**CARP3 proximity labelling (BioID) in Trypanosoma brucei bloodstream forms**

CARP3 (cAMP response protein 3) is a trypanosome-specific protein that sits at the flagellar tip membrane. There it binds and regulates several receptor-type adenylate cyclases, and its tip localization depends on the cytoskeletal protein FLAM8. To map its neighbourhood, cultured bloodstream-form parasites expressed CARP3 fused to the promiscuous biotin ligase BirA*, which biotinylates nearby proteins. Biotinylated proteins were captured on streptavidin and compared with pull-downs from control cells without the fusion.

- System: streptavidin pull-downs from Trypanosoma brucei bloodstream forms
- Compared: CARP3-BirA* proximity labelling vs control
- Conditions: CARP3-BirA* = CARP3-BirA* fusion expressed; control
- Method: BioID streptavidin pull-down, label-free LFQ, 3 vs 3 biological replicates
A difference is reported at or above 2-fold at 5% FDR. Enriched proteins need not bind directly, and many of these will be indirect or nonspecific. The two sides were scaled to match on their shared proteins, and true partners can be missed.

Of 893 proteins compared, 177 were enriched.

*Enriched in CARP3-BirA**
Tb927.7.5340 (cAMP response protein 3): 220×; Tb927.11.3220 (metacaspase): 170×; Tb927.6.4000 (small glutamine-rich tetratricopeptide repeat protein, putative): 83×; Tb927.11.4420 (hypothetical protein, conserved): 60×; Tb927.1.2120 (Calpain-like protein CALP1.3): 59×; Tb927.10.14890 (C-terminal motor kinesin, putative): 44×; Tb927.6.400 (peptidase M20/M25/M40, putative): 38×; Tb927.4.2740 (p25-alpha, putative): 32×; Tb927.9.13030 (QA-SNARE protein putative): 22×; Tb927.11.2750 (Present in the outer mitochondrial membrane proteome 12): 22×; Tb927.8.8280 (hypothetical protein, conserved): 17×; Tb927.1.3200 (Suppressor of G2 allele of SKP1, putative): 15×; Tb927.5.3560 (vesicle-associated membrane protein, putative): 14×; Tb11.v5.0731 (65 kDa invariant surface glycoprotein, putative): 13×; Tb927.10.8440 (glucose transporter 1B): 11×; Tb927.3.3190 (Serine/threonine-protein kinase NEK7, putative): 10×; Tb927.9.9740 (AMP deaminase, putative): 9.7×.
Tb927.10.5810 (The ARF-like 2 binding protein BART, putative): 9.4×; Tb927.5.630 (acidic phosphatase, putative): 8.3×; Tb927.9.7720 (predicted tetratricopeptide repeat protein): 8×; Tb927.1.3950 (alanine aminotransferase): 7.2×; Tb927.9.14470 (ubiquitin carboxyl-terminal hydrolase, putative): 5.9×; Tb927.6.3100 (Intraflagellar transport complex B protein 46 C terminal, putative): 5.5×; Tb11.v5.0154 (WD domain, G-beta repeat, putative): 5.5×; Tb927.11.1740 (intraflagellar transport protein 88): 5.4×; Tb927.4.1540 (NAD dependent epimerase/dehydratase family, putative): 5.2×; Tb927.3.2440 (AGC essential kinase 1): 4.4×; Tb927.4.2000 (ruvB-like DNA helicase, putative): 4.4×; Tb927.10.1500 (methionyl-tRNA synthetase, putative): 4.4×; Tb927.8.1160 (vacuolar-type Ca2+-ATPase, putative): 4.3×; Tb927.9.7110 (GRAM domain containing protein, putative): 4.3×; Tb927.8.5460 (Flagellar calcium-binding 44 kDa protein): 4.2×; Tb927.1.2670 (paralyzed flagella 16): 3.9×; Tb927.3.1680 (Eukaryotic translation initiation factor 3 subunit F): 3.8×.
Tb927.7.5020 (60S ribosomal protein L19, putative): 3.8×; Tb927.8.2260 (Present in the outer mitochondrial membrane proteome 39-2): 3.7×; Tb927.10.4940 (Nuclear Dbf2-related kinase): 3.7×; Tb927.9.10570 (predicted zinc finger protein): 3.6×; Tb927.5.2410 (kinesin, putative): 3.6×; Tb927.3.3560 (U-box domain containing protein, putative): 3.5×; Tb927.7.190 (thimet oligopeptidase, putative): 3.5×; Tb927.11.1990 (arginyl-tRNA synthetase, putative): 3.4×; Tb927.10.2020 (hexokinase): 3.4×; Tb927.11.10540 (hypothetical protein, conserved): 3.4×; Tb927.7.1780 (Adenine phosphoribosyltransferase, putative): 3.1×; Tb927.10.12820 (hypothetical protein, conserved): 3×; Tb927.10.12510 (P-type H+-ATPase, putative): 3×; Tb927.8.2640 (ubiquitin-activating enzyme E1, putative): 3×; Tb927.6.4590 (glutamyl-tRNA synthetase, putative): 2.9×; Tb11.v5.1035 (heat shock protein 70 (hsp70), putative): 2.9×; Tb927.11.4300 (60S ribosomal protein L18, putative): 2.8×.
Tb927.10.14160 (Aquaglyceroporin 3): 2.7×; Tb927.10.14470 (intraflagellar transport protein 140): 2.7×; Tb927.7.1920 (paraflagellar rod component, putative): 2.7×; Tb927.10.2880 (Voltage-dependent calcium channel subunit, putative): 2.7×; Tb927.8.2200 (terbinafine resistance locus protein (yip1), putative): 2.6×; Tb927.3.4720 (dynamin-1-like protein): 2.6×; Tb927.9.12070 (hypothetical protein, conserved): 2.5×; Tb927.10.10880 (ATP-binding cassette sub-family F member 1, putative): 2.5×; Tb927.9.6560 (NAK family pseudokinase, putative): 2.5×; Tb927.8.2820 (hypothetical protein, conserved): 2.4×; Tb927.3.1060 (cAMP Response Protein 4): 2.4×; Tb927.6.3500 (endosomal trafficking protein RME-8, putative): 2.3×; Tb927.11.4900 (WD40/YVTN repeat-like-containing protein): 2.3×; Tb927.7.2190 (translocon-associated protein (TRAP), alpha subunit, putative): 2.3×; Tb927.11.13180 (Present in the outer mitochondrial membrane proteome 10): 2.2×; Tb927.9.10010 (chaperone protein DnaJ, putative): 2.2×; Tb927.5.4380 (Kinetoplastid-specific Protein Phosphatase 1): 2.2×.
Tb927.11.6460 (hypothetical protein, conserved): 2.2×; Tb927.10.9570 (paraflagellar rod component, putative): 2.2×; Tb927.3.5520 (26S proteasome regulatory non-ATPase subunit): 2.2×; Tb11.v5.0540 (amino acid transporter 8, putative): 2.1×; Tb927.8.1870 (Golgi/lysosome glycoprotein 1): 2.1×; Tb927.8.6580 (Succinate dehydrogenase): 2.1×; Tb927.4.1850 (hypothetical protein, conserved): 2×; Tb927.11.3250 (dynein heavy chain, putative): 2×.

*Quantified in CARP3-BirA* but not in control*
Tb927.3.4590 (hypothetical protein, conserved): 3/3 replicates; Tb927.10.12860 (pre-RNA processing PIH1/Nop17, putative): 3/3 replicates; Tb927.11.14070 (Repressor of differentiation kinase 1): 3/3 replicates; Tb927.2.5760 (Flagellar Member 8): 3/3 replicates; Tb927.10.14610 (leucine-rich repeat protein (LRRP), putative): 3/3 replicates; Tb927.7.6060 (receptor-type adenylate cyclase GRESAG 4, putative): 3/3 replicates; Tb927.2.3300 (65 kDa invariant surface glycoprotein): 3/3 replicates; Tb927.10.3750 (Endonuclease/Exonuclease/phosphatase family, putative): 3/3 replicates; Tb927.7.6620 (Probable N6-adenine methyltransferase, putative): 3/3 replicates; Tb927.4.4460 (adenylyl cyclase): 3/3 replicates; Tb927.2.3320 (65 kDa invariant surface glycoprotein): 3/3 replicates; Tb927.2.4530 (hypothetical protein, conserved): 3/3 replicates; Tb927.4.4430 (adenylyl cyclase): 3/3 replicates; Tb927.11.6220 (Palmitoyl acyltransferase 7): 3/3 replicates; Tb927.1.750 (Metal-binding domain-containing protein): 3/3 replicates; Tb927.11.2630 (diphthamide biosynthesis enzyme Dph1/Dph2 domain containing protein, putative): 3/3 replicates; Tb927.9.3490 (hypothetical protein, conserved): 3/3 replicates; Tb927.8.1320 (hypothetical protein, conserved): 3/3 replicates; Tb927.1.3110 (soluble N-ethylmaleimide sensitive factor (NSF) attachment protein, putative): 3/3 replicates; Tb927.8.7950 (Flagellar Member 4): 3/3 replicates; Tb927.4.4470 (adenylyl cyclase): 3/3 replicates; Tb927.6.1520 (Aquaglyceroporin 1): 3/3 replicates; Tb927.11.840 (sodium/hydrogen exchanger, putative): 3/3 replicates.
Tb927.7.510 (hypothetical protein, conserved): 3/3 replicates; Tb927.10.3340 (CMGC/MAPK protein kinase, putative): 3/3 replicates; Tb927.4.2380 (sarcoplasmic reticulum glycoprotein, putative): 3/3 replicates; Tb927.7.6050 (receptor-type adenylate cyclase GRESAG 4, putative): 3/3 replicates; Tb927.9.2650 (Present in the outer mitochondrial membrane proteome 2): 3/3 replicates; Tb927.7.5960 (protein associated with differentiation 4, putative): 3/3 replicates; Tb927.3.3620 (SUMO-interacting motif-containing protein): 3/3 replicates; Tb927.11.9730 (60S ribosomal protein L34, putative): 3/3 replicates; Tb927.11.14870 (NAD+ synthase, putative): 3/3 replicates; Tb927.8.5140 (diacylglycerol kinase, putative): 3/3 replicates; Tb927.11.12240 (cysteine peptidase, Clan CA, family C19, putative): 3/3 replicates; Tb927.4.4790 (hypothetical protein, conserved): 3/3 replicates; Tb927.5.930 (NADH-dependent fumarate reductase): 3/3 replicates; Tb927.9.2075 (hypothetical protein): 3/3 replicates; Tb927.10.16190 (procyclic-enriched flagellar receptor adenylate cyclase 2): 3/3 replicates; Tb927.6.930 (metacaspase MCA3): 3/3 replicates; Tb927.11.14880 (Paraflagellar Rod Proteome Component 9, putative): 3/3 replicates; Tb927.9.8350 (Flagellum attachment zone protein 27): 3/3 replicates; Tb927.8.4940 (hypothetical protein, conserved): 3/3 replicates; Tb927.5.940 (NADH-dependent fumarate reductase, putative): 3/3 replicates; Tb927.11.9260 (hypothetical protein, conserved): 3/3 replicates; Tb927.5.2820 (Serine/threonine-protein kinase NEK6, putative): 3/3 replicates; Tb927.10.6840 (hypothetical protein, conserved): 3/3 replicates.
Tb927.9.1970 (syntaxin binding protein 1, putative): 3/3 replicates; Tb927.9.9690 (hypothetical protein, conserved): 3/3 replicates; Tb927.7.5950 (protein associated with differentiation 3, putative): 3/3 replicates; Tb927.2.6220 (adenosine transporter 2, putative): 3/3 replicates; Tb927.10.1210 (katanin, putative): 3/3 replicates; Tb927.9.2400 (hypothetical protein, conserved): 3/3 replicates; Tb927.8.3470 (Vesicle transport v-SNARE protein N-terminus, putative): 3/3 replicates; Tb927.9.9640 (hypothetical protein, conserved): 3/3 replicates; Tb11.v5.0429 (receptor-type adenylate cyclase GRESAG 4, putative): 3/3 replicates; Tb927.4.1690 (Retinal Maintenance, putative): 3/3 replicates; Tb927.1.5000 (Uncharacterized protein): 3/3 replicates; Tb927.8.4190 (hypothetical protein, conserved): 3/3 replicates; Tb927.11.1960 (leucine-rich repeat protein (LRRP), putative): 3/3 replicates; Tb927.9.2520 (microtubule-associated protein): 3/3 replicates; Tb927.7.1420 (hypothetical protein, conserved): 3/3 replicates; Tb927.5.590 (protein phosphatase 1, regulatory subunit, putative): 3/3 replicates; Tb927.5.1430 (64 kDa invariant surface glycoprotein): 3/3 replicates; Tb927.11.5410 (SUMO-interacting motif-containing protein): 3/3 replicates; Tb11.v5.0826 (expression site-associated gene (ESAG) protein, putative): 3/3 replicates; Tb927.11.1810 (Ring finger domain containing protein, putative): 3/3 replicates; Tb927.5.1860 (hypothetical protein, conserved): 3/3 replicates; Tb927.10.13950 (tubulin-specific chaperone, putative): 3/3 replicates; Tb927.10.1320 (hypothetical protein, conserved): 3/3 replicates.
Tb927.6.3040 (small GTP-binding protein Rab28, putative): 3/3 replicates; Tb927.11.6690 (NEK family Serine/threonine-protein kinase, putative): 3/3 replicates; Tb927.8.880 (hypothetical protein): 3/3 replicates; Tb927.11.3760 (hypothetical protein): 3/3 replicates; Tb927.7.2510 (endoplasmatic reticulum retrieval protein, putative): 3/3 replicates; Tb927.11.11210 (paraflagellar rod component, putative): 3/3 replicates; Tb927.3.3820 (hypothetical protein, conserved): 3/3 replicates; Tb927.7.5530 (hypothetical protein, conserved): 3/3 replicates; Tb927.1.860 (transmembrane protein, putative): 3/3 replicates; Tb927.11.2110 (Snf7, putative): 3/3 replicates; Tb927.10.2730 (START domain containing protein, putative): 3/3 replicates; Tb927.11.14910 (protein phosphatase 2C, putative): 3/3 replicates; Tb927.11.9910 (Domain of unknown function (DUF3846)/TPR repeat, putative): 3/3 replicates; Tb927.6.2090 (pdz domain containing protein, putative): 3/3 replicates; Tb927.8.7250 (repressor of RNA polymerase III transcription MAF1): 3/3 replicates; Tb927.4.5130 (KH domain/Domain of unknown function (DUF1771)/Smr domain containing protein, putative): 3/3 replicates; Tb927.2.4850 (Phosducin, putative): 3/3 replicates; Tb927.11.11770 (Eukaryotic translation initiation factor 4E-3): 3/3 replicates; Tb927.11.9890 (signal recognition particle receptor alpha subunit, putative): 3/3 replicates; Tb927.7.6040 (receptor-type adenylate cyclase GRESAG 4, putative): 3/3 replicates; Tb927.8.2520 (acetyl-CoA synthetase, putative): 3/3 replicates; Tb927.8.4620 (small GTP-binding protein Rab7, putative): 3/3 replicates; Tb927.7.4260 (Enriched in surface-labeled proteome protein 13): 3/3 replicates.
Tb927.11.14590 (G5-interacting protein): 3/3 replicates; Tb927.10.840 (Flagellum attachment zone protein 6): 3/3 replicates; Tb927.10.1450 (Centrin arm-associated protein 1): 3/3 replicates; Tb927.10.1470 (hypoxanthine-guanine phosphoribosyltransferase): 3/3 replicates; Tb927.8.4610 (Ras-related protein RabX1): 3/3 replicates; Tb927.3.1630 (casein kinase 1, putative): 3/3 replicates; Tb927.7.760 (hypothetical protein, conserved): 3/3 replicates; Tb927.3.690 (CMGC/RCK protein kinase, putative): 3/3 replicates; Tb927.10.12970 (AN1-like zinc finger, putative): 3/3 replicates.

CARP3 itself tops the enrichment. FLAM8, a receptor-type GRESAG4 adenylate cyclase and two other adenylyl cyclases were detected only in the fusion samples, consistent with a flagellar tip cyclase complex, and the intraflagellar transport proteins IFT88 and IFT46 are modestly enriched. Proximity labelling marks proteins near the bait rather than direct binders, so surface and membrane proteins such as invariant surface glycoproteins or the glucose transporter may reflect a shared membrane environment.